## Mus musculus Mlx (Max-like protein X) [O08609]

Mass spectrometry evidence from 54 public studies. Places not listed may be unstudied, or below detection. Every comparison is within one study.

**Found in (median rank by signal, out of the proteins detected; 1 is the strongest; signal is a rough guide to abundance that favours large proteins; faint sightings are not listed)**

peritoneal macrophages: #2300 of 6800 (1 study)
MIN6 cells: #1700 of 3000 (1 study)
small intestine: #2900 of 6900 (1 study)
B cells: #3700 of 7500 (1 study)
brown adipose tissue: #3900 of 7900 (1 study)
microglia: #3800 of 7200 (4 studies, 2800 to 6000)
kidney: #3200 of 5100 (3 studies, 3200 to 6400)
liver: #3600 of 6500 (24 studies, middle half 2900 to 4000)
cultured microglia: #4200 of 7000 (1 study)
Th17 cells: #4000 of 6000 (1 study)
neural progenitor cells: #4100 of 6300 (1 study)
hepatocytes: #4700 of 7600 (3 studies, 2600 to 5100)
liver sinusoidal endothelial cells: #4500 of 6500 (1 study)
visceral adipose tissue: #5200 of 8700 (1 study)
spinal cord macrophages: #5200 of 8400 (1 study)
intestine: #5200 of 8000 (1 study)
subcutaneous adipose tissue: #5400 of 8700 (1 study)
colon epithelial cells: #5000 of 7300 (2 studies, 4600 to 5300)
pancreatic islets: #5400 of 8500 (2 studies, 5300 to 5500)
blood progenitor cells: #5800 of 8300 (1 study)
brain: #7300 of 11000 (1 study)

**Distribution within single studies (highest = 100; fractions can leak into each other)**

microglia 100, cultured microglia 31, BV-2 cells 4
liver 100, kidney 54, brain 39

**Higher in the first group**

TLR9 ligand added vs none, in wild-type B cells stimulated with anti-IgM and anti-CD40 — splenic CD23+ B cells from mice, purified and stimulated in vitro — 1.4-fold (n=4)
TLR9 ligand added vs none, in Rock1 knockout B cells stimulated with anti-IgM and anti-CD40 — splenic CD23+ B cells from mice, purified and stimulated in vitro — 1.4-fold (n=4)
CD3/CD28 activation for 24 h vs non-stimulated, empty vector — primary CD4+ T cells from mice transduced with an empty vector — 1.7-fold (n=4)
CD3/CD28 activation for 48 h vs non-stimulated, empty vector — primary CD4+ T cells from mice transduced with an empty vector — 1.6-fold (n=4)
differentiated enterocyte-like state (Wnt inhibition with IWP-2) vs crypt-like state (Wnt stimulation with CHIR99021) — mini-gut organoids grown from mouse Lgr5+ intestinal stem cells in Matrigel — 1.7-fold (n=3)
differentiated (Wnt inhibition, IWP-2) vs crypt-like (Wnt stimulation, CHIR99021) — mini-gut organoids grown in Matrigel from mouse Lgr5+ intestinal stem cells — 1.8-fold (n=3)
NPLC0393 vs no NPLC0393, both with CCl4 — liver of male C57BL/6 mice — 1.4-fold (n=3)
4 weeks vs 1 week of age — liver of C57BL/6J mice — 2-fold (n=10)

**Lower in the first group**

methyl beta-cyclodextrin (6 h) vs vehicle — membrane fraction of bone marrow cells from INR leukemic mice cultured ex vivo — 1.6-fold (n=3)
CYLD-deficient vs wild-type, day 4 of reprogramming — mouse embryonic fibroblasts and early iPSC colonies during reprogramming with Yamanaka factors — 1.6-fold (n=3)
Lrrc58 siRNA A vs scramble siRNA — primary hepatocytes isolated from mouse liver, cultured — 1.3-fold (n=5)
Lrrc58 siRNA B vs scramble siRNA — primary hepatocytes isolated from mouse liver, cultured — 1.4-fold (n=5)
30% caloric restriction vs ad libitum feeding, both with vehicle — kidney of adult male C57Bl6 mice — quantified only in ad libitum (n=5)
CCl4 vs olive oil control — liver of male C57BL/6 mice — 1.4-fold (n=3)
hepatocyte Tsc1 knockout with RagA GTP vs wild type — livers of adult female mice after 24 h fasting — 1.5-fold (n=4)
liver-specific Lonp1 knockout vs wild type — liver of mice — 2.3-fold (n=3)

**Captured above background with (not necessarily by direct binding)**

double-stranded ISD vs single-stranded ISD DNA — nucleic acid affinity pull-downs from lysates of mouse RAW 264.7 macrophages — 28-fold (n=4)

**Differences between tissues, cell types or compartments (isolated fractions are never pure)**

kidney vs liver, ZT4 — Mus musculus nuclear extract — 2.2-fold lower (n=3)
kidney vs liver, ZT7 — Mus musculus nuclear extract — 2.8-fold lower (n=3)
kidney vs liver, ZT10 — Mus musculus nuclear extract — 3.3-fold lower (n=3)
liver vs brain — Mus musculus — 2.5-fold higher (n=2)
lung vs liver, ZT7 — Mus musculus nuclear extract — 14-fold lower (n=3)
lung vs liver, ZT10 — Mus musculus nuclear extract — quantified only in Liver ZT10 (n=3)

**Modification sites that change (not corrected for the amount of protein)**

S45 phosphorylation (O08609): 32 °C vs 37 °C, both in 350 mOsm/l medium — quiescent primary lung fibroblasts from mice, grown to confluence in culture — 1.4-fold higher (n=2)
S45 and/or S48 phosphorylation (O08609): JAK2 V617F vs wild-type JAK2, both untreated — mouse Ba/F3 pro-B cells expressing JAK2 — quantified only in WT untreated (n=4)
S52 phosphorylation (O08609): dexamethasone vs untreated, both insulin-stimulated — mouse 3T3-L1 adipocytes differentiated in culture — 1.6-fold higher (n=4)
S52 phosphorylation (O08609): dexamethasone vs untreated, both unstimulated — mouse 3T3-L1 adipocytes differentiated in culture — 1.7-fold higher (n=4)